Title: Nucleotide and NAD pools in Enterococcus faecalis OG1RF grown in defined medium with DMSO vehicle

Enterococcus faecalis strain OG1RF was grown in the chemically defined medium FMC-AUG to early exponential phase. It was exposed for 15 minutes to DMSO alone, the vehicle used for the antibiotic treatments in this study. Cells were collected by fast filtration, and a targeted panel of nucleotides and pyridine nucleotide cofactors was measured.

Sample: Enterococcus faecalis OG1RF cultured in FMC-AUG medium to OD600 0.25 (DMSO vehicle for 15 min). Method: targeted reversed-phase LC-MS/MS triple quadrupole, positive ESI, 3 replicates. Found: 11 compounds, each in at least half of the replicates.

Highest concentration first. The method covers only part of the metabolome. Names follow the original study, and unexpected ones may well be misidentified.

compound,detected_in
NAD+,3/3
AMP,3/3
ATP,3/3
UTP,3/3
UDP,3/3
GDP,3/3
GTP,2/3
NADP+,3/3
CDP,3/3
CTP,3/3
NMN,3/3

NAD+ is the most abundant compound in this panel, ahead of the adenine and uracil nucleotides. AMP exceeds ATP, which may partly reflect ATP turnover during harvest, since cells were scraped into buffer and pelleted after filtration. Cytidine nucleotides and NMN are the least abundant.